== Pfkfb4 6-phosphofructo-2-kinase/fructose-2,6-bisphosphatase 4, Mus musculus ==

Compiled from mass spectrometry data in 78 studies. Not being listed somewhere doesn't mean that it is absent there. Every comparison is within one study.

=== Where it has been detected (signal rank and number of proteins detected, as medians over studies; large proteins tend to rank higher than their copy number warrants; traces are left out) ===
- lung neutrophils: rank 600 of 4000 (2 studies, 420 to 770)
- bone marrow neutrophils: rank 620 of 4000 (3 studies, 500 to 830)
- blood myeloid cells: rank 1600 of 6000 (1 study)
- calvaria: rank 1900 of 4600 (1 study)
- forearm bone: rank 2300 of 6400 (1 study)
- Hoxb8-derived neutrophils: rank 1800 of 3900 (1 study)
- pelvis: rank 2300 of 6100 (1 study)
- synovial fluid: rank 1400 of 2000 (1 study)
- small intestine: rank 2500 of 6000 (2 studies, 1500 to 3500)
- intestine: rank 2900 of 7600 (3 studies, 1700 to 4100)
- primary neurons: rank 3100 of 9200 (1 study)
- ileum: rank 2600 of 6100 (1 study)
- preosteoclasts: rank 2500 of 5600 (1 study)
- bone marrow: rank 3100 of 7600 (2 studies, 3000 to 3300)
- femur: rank 2800 of 6200 (1 study)
- sciatic nerve: rank 3200 of 7000 (3 studies, 2500 to 4900)
- B cells: rank 3200 of 6800 (2 studies)
- testis: rank 3100 of 5900 (3 studies, 1600 to 3700)
- proximal colon: rank 3100 of 5900 (1 study)
- C2C12 cells: rank 3400 of 7200 (1 study)
- IMG microglial cells: rank 3600 of 7700 (2 studies, 2100 to 5000)
- activated B cells: rank 3700 of 7800 (2 studies, 2500 to 4900)
- lung: rank 3600 of 7400 (8 studies, middle half 2600 to 4500)
- distal colon: rank 3200 of 6000 (1 study)
- bone marrow-derived macrophages: rank 3300 of 6300 (5 studies, 320 to 3900)
- bone marrow inflammatory monocytes: rank 3500 of 6700 (1 study)
- mast cells: rank 3400 of 6600 (1 study)
- alveolar macrophages: rank 2700 of 4000 (1 study)
- small intestine epithelium: rank 3000 of 4900 (1 study)
- microglia: rank 4100 of 8500 (2 studies, 3300 to 5000)
- T-cell blasts: rank 2900 of 4100 (1 study)
- colon: rank 4200 of 8800 (3 studies, 3700 to 4600)
- spinal cord macrophages: rank 4200 of 8400 (1 study)
- round spermatids: rank 4000 of 7000 (1 study)
- splenic red pulp macrophages: rank 3900 of 6400 (1 study)
- dorsal root ganglion: rank 4800 of 8800 (2 studies, 4500 to 5100)
- spleen: rank 4700 of 8500 (4 studies, 3700 to 4900)
- CD4+ T cells: rank 4600 of 7200 (2 studies, 4500 to 4600)
- colon epithelial cells: rank 4700 of 7300 (2 studies, 4500 to 5000)
- large intestine: rank 4700 of 7300 (1 study)
- gonadal white adipocytes: rank 4900 of 7600 (1 study)
- Th2 cells: rank 4700 of 7100 (1 study)
- kidney: rank 5900 of 11000 (1 study)
- BV-2 cells: rank 5200 of 8100 (1 study)
- brain: rank 5500 of 8900 (2 studies, 5000 to 5900)
- blood progenitor cells: rank 5300 of 8300 (1 study)
- pancreatic islets: rank 5400 of 8500 (2 studies)
- embryonic fibroblasts: rank 5400 of 8400 (2 studies, 4900 to 5900)

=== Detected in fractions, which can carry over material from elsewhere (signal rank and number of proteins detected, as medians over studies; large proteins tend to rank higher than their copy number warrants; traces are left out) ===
- bone marrow neutrophils, neutrophil extracellular traps: rank 500 of 4600 (1 study)
- bone marrow neutrophils, neutrophil extracellular traps (Mus musculus with SFTS virus): rank 660 of 4200 (1 study)
- bone marrow, cytoplasm: rank 1900 of 7300 (1 study)

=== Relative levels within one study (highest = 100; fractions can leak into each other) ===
- sciatic nerve 100, dorsal root ganglion 42

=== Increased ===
- day 3 vs day 0 of reprogramming, wild-type, in mouse embryonic fibroblasts and early iPSC colonies during reprogramming with Yamanaka factors: quantified only in WT day 3 (n=3)
- 6-AN/Cys@ZIF-8 (24 h) vs untreated, in mouse Hepa1-6 hepatoma cells: 3.3-fold (n=4)
- day 4 neutrophils vs day 0 progenitors, control cells, in neutrophils differentiated from mouse Hoxb8 cells for 4 days vs mouse Hoxb8 cell-derived progenitors, before differentiation: 6.6-fold (n=3)
- differentiated enterocyte-like state (Wnt inhibition with IWP-2) vs crypt-like state (Wnt stimulation with CHIR99021), in mini-gut organoids grown from mouse Lgr5+ intestinal stem cells in Matrigel: 22-fold (n=3)
- differentiated (Wnt inhibition, IWP-2) vs crypt-like (Wnt stimulation, CHIR99021), in mini-gut organoids grown in Matrigel from mouse Lgr5+ intestinal stem cells: 22-fold (n=3)
- CDAHFD vs regular chow, in liver of mice: quantified only in CDAHFD (n=6)
- imiquimod with vehicle gel vs vehicle gel only, in back skin of adult mice: 2.5-fold (n=6)
- early pachytene vs zygotene spermatocytes, in sorted male germ cells from mouse testis: 4.4-fold (n=3)

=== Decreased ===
- LPS + IL-4 stimulation vs naive, in primary B cells from mouse lymph nodes, activated in culture: 3.4-fold (n=3)
- activated vs naive, in primary B cells from mouse lymph nodes: 3.5-fold (n=3)
- LPS and IL-4 (24 h) vs naive, in CD19+ B cells sorted from lymph nodes of adult C57BL/6 mice: 1.6-fold (n=3)
- TLR9 ligand added vs none, in wild-type B cells stimulated with anti-IgM and anti-CD40, in splenic CD23+ B cells from mice, purified and stimulated in vitro: 1.4-fold (n=4)
- TLR9 ligand added vs none, in Rock1 knockout B cells stimulated with anti-IgM and anti-CD40, in splenic CD23+ B cells from mice, purified and stimulated in vitro: 1.4-fold (n=4)
- anti-CD40 (40 h) vs naive, in B cells purified from lymph nodes of adult C57BL/6 mice: 1.7-fold (n=3)
- anti-CD40 + IL-4 (40 h) vs naive, in B cells purified from lymph nodes of adult C57BL/6 mice: 4.9-fold (n=3)
- anti-IgM (40 h) vs naive, in B cells purified from lymph nodes of adult C57BL/6 mice: 3.5-fold (n=3)
- anti-IgM + anti-CD40 (40 h) vs naive, in B cells purified from lymph nodes of adult C57BL/6 mice: 5.6-fold (n=3); this study has 2 more such comparisons
- GATA-2 -77 enhancer mutant vs wild type, in FACS-sorted blood progenitor cells from mice: 2.5-fold (n=3)
- 4 weeks vs 1 week of age, in brain of C57BL/6J mice: quantified only in 1 week (n=9)
- Acly shRNA knockdown vs control, in mouse C3H10T1/2 cells: 2.1-fold (n=3)
- CD3/CD28 stimulation for 48 h vs not stimulated, Foxk1 knockout, in CD8+ T cells from wild-type mice: 2.2-fold (n=4)
- wild-type C. rodentium-attached cells (6 dpi) vs uninfected, in EpCAM+ colonic epithelial cells sorted from distal colon of C57BL/6 mice: 2.2-fold (n=3)
- CRM12 C. rodentium-attached cells (6 dpi) vs uninfected, in EpCAM+ colonic epithelial cells sorted from distal colon of C57BL/6 mice: 2.2-fold (n=3)
- CYLD-deficient vs wild-type, day 3 of reprogramming, in mouse embryonic fibroblasts and early iPSC colonies during reprogramming with Yamanaka factors: 2.1-fold (n=3)
- CYLD-deficient vs wild-type, day 4 of reprogramming, in mouse embryonic fibroblasts and early iPSC colonies during reprogramming with Yamanaka factors: 1.6-fold (n=3)
- poly(I:C) (10 µg/ml, 24 h) vs untrained, in macrophages differentiated in culture from mouse Hoxb8 progenitors with M-CSF: 1.5-fold (n=4)
- zileuton vs vehicle gel, both with imiquimod, in back skin of adult mice: 2-fold (n=6)
- cligosiban vs vehicle gel, both with imiquimod, in back skin of adult mice: 1.9-fold (n=6)
- anti-IL-17RA antibody vs vehicle gel, both with imiquimod, in back skin of adult mice: 2.1-fold (n=6)
- zygotene vs leptotene spermatocytes, in sorted male germ cells from mouse testis: 13-fold (n=3)

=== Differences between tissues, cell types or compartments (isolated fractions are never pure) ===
- exosomes vs parental cell lysate, in Mus musculus T-cell blasts: quantified only in CD8 exosomes (n=3)